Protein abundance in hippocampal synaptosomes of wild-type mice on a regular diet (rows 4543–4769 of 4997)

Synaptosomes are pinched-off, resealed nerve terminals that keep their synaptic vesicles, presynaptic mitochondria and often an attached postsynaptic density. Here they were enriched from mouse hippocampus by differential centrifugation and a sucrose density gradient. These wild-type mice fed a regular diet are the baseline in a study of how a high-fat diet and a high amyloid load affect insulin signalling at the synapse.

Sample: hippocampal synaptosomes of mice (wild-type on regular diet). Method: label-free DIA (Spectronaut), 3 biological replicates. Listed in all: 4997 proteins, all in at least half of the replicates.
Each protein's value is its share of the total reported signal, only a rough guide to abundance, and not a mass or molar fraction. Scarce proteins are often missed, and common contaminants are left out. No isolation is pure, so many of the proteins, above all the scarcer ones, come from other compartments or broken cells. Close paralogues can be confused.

gene	name	abundance (ppm)	known_location
Sfpq	Splicing factor, proline- and glutamine-rich	4.1	nucleus and cytoplasm
Fntb	Protein farnesyltransferase subunit beta	4.1	
Lurap1	Leucine rich adaptor protein 1	4.1	cytoplasm
Drg1	Developmentally-regulated GTP-binding protein 1	4.1	nucleus and cytoplasm
Rgma	Repulsive guidance molecule A	4.1	cell membrane
Tiam2	Rho guanine nucleotide exchange factor TIAM2	4.1	cytoplasm and cell projection
Mkln1	Muskelin	4.1	cytoplasm and cytosol
Zzef1	Zinc finger ZZ-type and EF-hand domain-containing protein 1	4.1	
Mms19	MMS19 nucleotide excision repair protein homolog	4.1	nucleus and cytoplasm
Kcnb2	Potassium voltage-gated channel subfamily B member 2	4.1	cell membrane and perikaryon
Naprt	Nicotinate phosphoribosyltransferase	4.1	cytoplasm and cytosol
Dyrk1b	Dual specificity tyrosine-phosphorylation-regulated kinase 1B	4.1	nucleus and nucleolus
Sh3rf3	E3 ubiquitin-protein ligase SH3RF3	4.1	
Fbxo31	F-box only protein 31	4.1	cytoplasm and cytoskeleton
Osbpl3	Oxysterol-binding protein-related protein 3	4	endoplasmic reticulum and cytoplasm
Selenom	Selenoprotein M	4	cytoplasm and perinuclear region
Drp2	Dystrophin-related protein 2	4	postsynaptic density and cell projection
Inpp5e	Phosphatidylinositol polyphosphate 5-phosphatase type IV	4	cytoplasm and cytoskeleton
Tnk2	Activated CDC42 kinase 1	4	cell membrane and nucleus
Akap9	A-kinase anchor protein 9	4	Golgi and cytoplasm
Hs1bp3	HCLS1-binding protein 3	4	
Hsd17b7	3-keto-steroid reductase/17-beta-hydroxysteroid dehydrogenase 7	4	endoplasmic reticulum
Bmpr1a	Bone morphogenetic protein receptor type-1A	4	cell membrane and cell surface
Igdcc4	Immunoglobulin superfamily DCC subclass member 4	4	cell membrane
Vps26c	Vacuolar protein sorting-associated protein 26C	4	endosome
Il6st	Interleukin-6 receptor subunit beta	4	cell membrane
Ddx3y	ATP-dependent RNA helicase DDX3Y	4	cytoplasm and nucleus
Mrps25	Small ribosomal subunit protein mS25	4	mitochondrion
Ppm1l	Protein phosphatase 1L	4	membrane
Mcoln1	Mucolipin-1	4	late endosome membrane and lysosome
Ddrgk1	DDRGK domain-containing protein 1	4	endoplasmic reticulum
Vcpkmt	Protein N-lysine methyltransferase METTL21D	4	cytoplasm
Ube4b	Ubiquitin conjugation factor E4 B	4	cytoplasm and nucleus
Tcf25	Ribosome quality control complex subunit TCF25	4	nucleus and cytoplasm
Syt10	Synaptotagmin-10	3.9	cytoplasmic vesicle and secretory vesicle membrane
Aftph	Aftiphilin	3.9	cytoplasm and perinuclear region
Tmeff1	Tomoregulin-1	3.9	cell membrane
Lingo3	Leucine-rich repeat and immunoglobulin-like domain-containing nogo receptor-interacting protein 3	3.9	membrane
Wdr6	tRNA (34-2'-O)-methyltransferase regulator WDR6	3.9	cytoplasm
Kcnmb4	Calcium-activated potassium channel subunit beta-4	3.9	membrane
Smad4	Mothers against decapentaplegic homolog 4	3.9	cytoplasm and nucleus
Kptn	KICSTOR complex protein kaptin	3.9	lysosome and cell projection
Fgfr1	Fibroblast growth factor receptor 1	3.8	cell membrane and nucleus
Slc25a29	Mitochondrial basic amino acids transporter	3.8	mitochondrion
Pnpla6	Patatin-like phospholipase domain-containing protein 6	3.8	endoplasmic reticulum
Mrpl3	Large ribosomal subunit protein uL3m	3.8	mitochondrion
Oxnad1	Oxidoreductase NAD-binding domain-containing protein 1	3.8	
Raf1	RAF proto-oncogene serine/threonine-protein kinase	3.8	cytoplasm and cell membrane
Ankrd27	Ankyrin repeat domain-containing protein 27	3.8	early endosome and late endosome
Gorasp2	Golgi reassembly-stacking protein 2	3.8	Golgi and endoplasmic reticulum
Atg4c	Cysteine protease ATG4C	3.8	cytoplasm
Pycard	Apoptosis-associated speck-like protein containing a CARD	3.8	cytoplasm and inflammasome
Slc18a2	Synaptic vesicular amine transporter	3.8	cytoplasmic vesicle and secretory vesicle
Qsox2	Sulfhydryl oxidase 2	3.8	membrane
Lrch1	Leucine-rich repeat and calponin homology domain-containing protein 1	3.8	cytoplasm
Frmpd4	FERM and PDZ domain-containing protein 4	3.8	cell projection and dendritic spine
Hcn4	Potassium/sodium hyperpolarization-activated cyclic nucleotide-gated channel 4	3.8	cell membrane
Ttc3	E3 ubiquitin-protein ligase TTC3	3.8	nucleus and cytoplasm
Igfbp6	Insulin-like growth factor-binding protein 6	3.8	secreted
Unc79	Protein unc-79 homolog	3.7	cell membrane
Arap1	Arf-GAP with Rho-GAP domain, ANK repeat and PH domain-containing protein 1	3.7	cytoplasm and Golgi
Cd82	CD82 antigen	3.7	cell membrane and cytoplasmic vesicle
Polr2h	DNA-directed RNA polymerases I, II, and III subunit RPABC3	3.7	nucleus and nucleolus
Zfyve27	Protrudin	3.7	recycling endosome membrane and endoplasmic reticulum
Zdhhc20	Palmitoyltransferase ZDHHC20	3.7	Golgi and cell membrane
Mia3	Transport and Golgi organization protein 1 homolog	3.7	endoplasmic reticulum
Slc17a8	Vesicular glutamate transporter 3	3.7	cytoplasmic vesicle and secretory vesicle
Golga3	Golgin subfamily A member 3	3.7	cytoplasm and Golgi
Zyg11b	Protein zyg-11 homolog B	3.7	
Fam210b	Protein FAM210B, mitochondrial	3.7	mitochondrion
Acy3	N-acyl-aromatic-L-amino acid amidohydrolase (carboxylate-forming)	3.7	apical cell membrane and cytoplasm
Edf1	Endothelial differentiation-related factor 1	3.7	cytoplasm and nucleus
Tulp4	Tubby-related protein 4	3.7	cytoplasm
Ahi1	Jouberin	3.7	cytoplasm and cytoskeleton
Irs2	Insulin receptor substrate 2	3.7	cytoplasm and cytosol
Otud7b	OTU domain-containing protein 7B	3.7	cytoplasm and nucleus
Tmem229a	Transmembrane protein 229A	3.7	membrane
Aagab	Alpha- and gamma-adaptin-binding protein p34	3.7	cytoplasm and cytosol
Fbxl15	F-box/LRR-repeat protein 15	3.7	cytoplasm
Lsp1	Lymphocyte-specific protein 1	3.7	cell membrane
Creld2	Protein disulfide isomerase Creld2	3.6	endoplasmic reticulum
Tpmt	Thiopurine S-methyltransferase	3.6	cytoplasm
Trmt11	tRNA (guanine(10)-N(2))-methyltransferase TRMT11	3.6	cytoplasm
Map9	Microtubule-associated protein 9	3.6	cytoplasm and cytoskeleton
Mllt11	Protein AF1q	3.6	nucleus and cytoplasm
Pcdh8	Protocadherin-8	3.6	cell membrane and cell projection
Glrb	Glycine receptor subunit beta	3.6	postsynaptic cell membrane and synapse
Armcx3	Armadillo repeat-containing X-linked protein 3	3.6	mitochondrion and cytoplasm
Dyrk1a	Dual specificity tyrosine-phosphorylation-regulated kinase 1A	3.6	nucleus
Htr1b	5-hydroxytryptamine receptor 1B	3.6	cell membrane
Unc5d	Netrin receptor UNC5D	3.6	cell membrane
Dscam	Cell adhesion molecule DSCAM	3.6	cell membrane and cell projection
Herc4	Probable E3 ubiquitin-protein ligase HERC4	3.6	cytoplasm and cytosol
Shb	SH2 domain-containing adapter protein B	3.6	cytoplasm and cell membrane
Cep68	Centrosomal protein of 68 kDa	3.6	cytoplasm and cytoskeleton
Hlcs	Biotin--protein ligase	3.6	cytoplasm and mitochondrion
Sos2	Son of sevenless homolog 2	3.6	
Ube2b	Ubiquitin-conjugating enzyme E2 B	3.6	cell membrane and nucleus
Miga1	Mitoguardin 1	3.6	mitochondrion
Abcc9	ATP-binding cassette sub-family C member 9	3.5	membrane
Ranbp3	Ran-binding protein 3	3.5	cytoplasm and nucleus
Abcb1a	ATP-dependent translocase ABCB1	3.5	cell membrane and apical cell membrane
Ppp1r16b	Protein phosphatase 1 regulatory inhibitor subunit 16B	3.5	cell membrane and nucleus
Ppp1r18	Phostensin	3.5	cytoplasm and cytoskeleton
Cops7b	COP9 signalosome complex subunit 7b	3.5	cytoplasm and nucleus
Maea	E3 ubiquitin-protein transferase MAEA	3.5	cytoplasm and nucleus
Arf2	ADP-ribosylation factor 2	3.5	Golgi
Rapgefl1	Rap guanine nucleotide exchange factor-like 1	3.5	
Tnfaip8	Tumor necrosis factor alpha-induced protein 8	3.5	cytoplasm
Syt6	Synaptotagmin-6	3.5	cytoplasmic vesicle and secretory vesicle
Hnrnpl	Heterogeneous nuclear ribonucleoprotein L	3.5	nucleus and nucleoplasm
RtcA	RNA 3'-terminal phosphate cyclase	3.5	nucleus and nucleoplasm
Jmy	Junction-mediating and -regulatory protein	3.5	nucleus and cytoplasmic vesicle
Ppp1r12b	Protein phosphatase 1 regulatory subunit 12B	3.5	cytoplasm and cytoskeleton
Ptbp1	Polypyrimidine tract-binding protein 1	3.5	nucleus
Sez6	Seizure protein 6	3.5	cell membrane and cell projection
Srpra	Signal recognition particle receptor subunit alpha	3.5	endoplasmic reticulum
Lonp2	Lon protease homolog 2, peroxisomal	3.5	peroxisome
Fkbp15	FK506-binding protein 15	3.5	cytoplasm and cell projection
Cnnm4	Metal transporter CNNM4	3.4	cell membrane
Cers6	Ceramide synthase 6	3.4	endoplasmic reticulum
Inpp4b	Type II inositol 3,4-bisphosphate 4-phosphatase	3.4	
Unk	RING finger protein unkempt homolog	3.4	cytoplasm
Castor2	Cytosolic arginine sensor for mTORC1 subunit 2	3.4	cytoplasm and cytosol
Mustn1	Musculoskeletal embryonic nuclear protein 1	3.4	nucleus and cytoplasm
Tgm2	Protein-glutamine gamma-glutamyltransferase 2	3.4	cytoplasm and cytosol
Tgfbrap1	Transforming growth factor-beta receptor-associated protein 1	3.4	cytoplasm and early endosome
Psmd10	26S proteasome non-ATPase regulatory subunit 10	3.4	cytoplasm and nucleus
Ctu2	Cytoplasmic tRNA 2-thiolation protein 2	3.4	cytoplasm
Abca9	ATP-binding cassette sub-family A member 9	3.4	membrane
Pdzd4	PDZ domain-containing protein 4	3.4	cytoplasm and cell cortex
Mib1	E3 ubiquitin-protein ligase MIB1	3.4	cytoplasm and cytoskeleton
Trip10	Cdc42-interacting protein 4	3.4	cytoplasm and cytoskeleton
Dennd6a	Protein DENND6A	3.4	recycling endosome and cytoplasm
Srp14	Signal recognition particle 14 kDa protein	3.4	cytoplasm
Stx18	Syntaxin-18	3.4	endoplasmic reticulum and Golgi
Laptm4a	Lysosomal-associated transmembrane protein 4A	3.4	endomembrane system and cell membrane
Ankle2	Ankyrin repeat and LEM domain-containing protein 2	3.4	endoplasmic reticulum
Crybb1	Beta-crystallin B1	3.4	
Afap1	Actin filament-associated protein 1	3.4	cytoplasm and cytoskeleton
Crtc3	CREB-regulated transcription coactivator 3	3.4	nucleus and cytoplasm
Tub	Tubby protein	3.4	cytoplasm and nucleus
Dpp8	Dipeptidyl peptidase 8	3.4	cytoplasm
Hnrnpf	Heterogeneous nuclear ribonucleoprotein F	3.3	nucleus and nucleoplasm
Rgs8	Regulator of G-protein signaling 8	3.3	cell membrane and membrane
Ssh2	Protein phosphatase Slingshot homolog 2	3.3	cytoplasm and cytoskeleton
Rtkn	Rhotekin	3.3	
Tnc	Tenascin	3.3	secreted and extracellular space
Txndc15	Thioredoxin domain-containing protein 15	3.3	cell projection and cilium membrane
Stradb	STE20-related kinase adapter protein beta	3.3	nucleus and cytoplasm
Itgb5	Integrin beta-5	3.3	cell membrane
Mettl13	eEF1A lysine and N-terminal methyltransferase	3.3	cytoplasm and nucleus
Fgd6	FYVE, RhoGEF and PH domain-containing protein 6	3.3	cytoplasm and cytoskeleton
Rasgrp1	RAS guanyl-releasing protein 1	3.3	cytoplasm and cytosol
Minpp1	Multiple inositol polyphosphate phosphatase 1	3.3	endoplasmic reticulum and secreted
Vma22	Vacuolar ATPase assembly protein VMA22	3.3	endosome and lysosome
Ppp1r11	E3 ubiquitin-protein ligase PPP1R11	3.3	
Uckl1	Uridine-cytidine kinase-like 1	3.3	cytoplasm and nucleus
Lrrc24	Leucine-rich repeat-containing protein 24	3.2	membrane
Sf1	Splicing factor 1	3.2	nucleus
Emc3	ER membrane protein complex subunit 3	3.2	endoplasmic reticulum
Nme7	Nucleoside diphosphate kinase homolog 7	3.2	cytoplasm and cytoskeleton
Atrnl1	Attractin-like protein 1	3.2	cell membrane
Itga3	Integrin alpha-3	3.2	cell membrane and cell projection
Insr	Insulin receptor	3.2	cell membrane and recycling endosome membrane
Bag3	BAG family molecular chaperone regulator 3	3.2	nucleus and cytoplasm
Gcn1	Stalled ribosome sensor GCN1	3.2	cytoplasm
Map4k5	Mitogen-activated protein kinase kinase kinase kinase 5	3.2	cytoplasm
Dab1	Disabled homolog 1	3.2	cytoplasm
Stard3	StAR-related lipid transfer protein 3	3.2	late endosome membrane
Eif2b2	Translation initiation factor eIF2B subunit beta	3.2	cytoplasm and cytosol
Naa38	N-alpha-acetyltransferase 38, NatC auxiliary subunit	3.2	cytoplasm and nucleus
Vwa5b2	von Willebrand factor A domain-containing protein 5B2	3.2	
Lrch2	Leucine-rich repeat and calponin homology domain-containing protein 2	3.2	
Fbxl2	F-box/LRR-repeat protein 2	3.2	membrane
Arhgef25	Rho guanine nucleotide exchange factor 25	3.2	cytoplasm and myofibril
Mrpl34	Large ribosomal subunit protein bL34m	3.2	mitochondrion
Gprasp2	G-protein coupled receptor-associated sorting protein 2	3.2	
Rrm2b	Ribonucleoside-diphosphate reductase subunit M2 B	3.1	cytoplasm and nucleus
Pcnx1	Pecanex-like protein 1	3.1	membrane
Slc45a1	Proton-associated sugar transporter A	3.1	membrane
Sstr3	Somatostatin receptor type 3	3.1	cell membrane
Pja2	E3 ubiquitin-protein ligase Praja-2	3.1	cytoplasm and cell membrane
Ubxn2b	UBX domain-containing protein 2B	3.1	nucleus and cytoplasm
Map4k4	Mitogen-activated protein kinase kinase kinase kinase 4	3.1	cytoplasm
Atpaf2	ATP synthase mitochondrial F1 complex assembly factor 2	3.1	mitochondrion
Lage3	EKC/KEOPS complex subunit Lage3	3.1	cytoplasm and nucleus
Iap	IgE-binding protein	3.1	
Tmem175	Endosomal/lysosomal proton channel TMEM175	3.1	endosome membrane and lysosome
Copg2	Coatomer subunit gamma-2	3.1	cytoplasm and cytosol
Xpr1	Solute carrier family 53 member 1	3.1	cell membrane
Tbc1d22a	TBC1 domain family member 22A	3	
Slit1	Slit homolog 1 protein	3	secreted
Pik3cb	Phosphatidylinositol 4,5-bisphosphate 3-kinase catalytic subunit beta isoform	3	cytoplasm and nucleus
Abl1	Tyrosine-protein kinase ABL1	3	cytoplasm and cytoskeleton
Fzd3	Frizzled-3	3	membrane and cell membrane
Lrig1	Leucine-rich repeats and immunoglobulin-like domains protein 1	3	cell membrane
Clstn2	Calsyntenin-2	3	postsynaptic cell membrane and endoplasmic reticulum
Ntpcr	Cancer-related nucleoside-triphosphatase homolog	3	
Spry2	Protein sprouty homolog 2	3	cytoplasm and cytoskeleton
Necab3	N-terminal EF-hand calcium-binding protein 3	3	Golgi
Rab34	Ras-related protein Rab-34	2.9	cytoplasm and Golgi
Znrf1	E3 ubiquitin-protein ligase ZNRF1	2.9	endosome and lysosome
Selenos	Selenoprotein S	2.9	endoplasmic reticulum and cytoplasm
Atl3	Atlastin-3	2.9	endoplasmic reticulum
Pdgfrb	Platelet-derived growth factor receptor beta	2.9	cell membrane and cytoplasmic vesicle
Slitrk3	SLIT and NTRK-like protein 3	2.9	membrane
Lipe	Hormone-sensitive lipase	2.9	cell membrane and membrane
Slc27a2	Long-chain fatty acid transport protein 2	2.9	endoplasmic reticulum and peroxisome
Snx25	Sorting nexin-25	2.9	endosome membrane
Necab1	N-terminal EF-hand calcium-binding protein 1	2.9	cytoplasm
Spire2	Protein spire homolog 2	2.9	cytoplasm and cytoskeleton
Aimp1	Aminoacyl tRNA synthase complex-interacting multifunctional protein 1	2.9	nucleus and cytoplasm
Eef1e1	Eukaryotic translation elongation factor 1 epsilon-1	2.9	cytoplasm and nucleus
Tmem62	Transmembrane protein 62	2.9	membrane
Golm2	Protein GOLM2	2.9	membrane
Herc2	E3 ubiquitin-protein ligase HERC2	2.8	cytoplasm and cytoskeleton
Lifr	Leukemia inhibitory factor receptor	2.8	cell membrane and secreted
Cd2ap	CD2-associated protein	2.8	cytoplasm and cytoskeleton
Lrrc58	Leucine-rich repeat-containing protein 58	2.8	
Fgd4	FYVE, RhoGEF and PH domain-containing protein 4	2.8	cytoplasm and cytoskeleton
Arhgef40	Rho guanine nucleotide exchange factor 40	2.8	cytoplasm
Nqo1	NAD(P)H dehydrogenase [quinone] 1	2.8	cytoplasm and cytosol
Mrpl32	Large ribosomal subunit protein bL32m	2.8	mitochondrion
Kcnn3	Small conductance calcium-activated potassium channel protein 3	2.8	cell membrane and cytoplasm
Lrp4	Low-density lipoprotein receptor-related protein 4	2.8	cell membrane
Ralgps1	Ras-specific guanine nucleotide-releasing factor RalGPS1	2.8	cytoplasm and cell membrane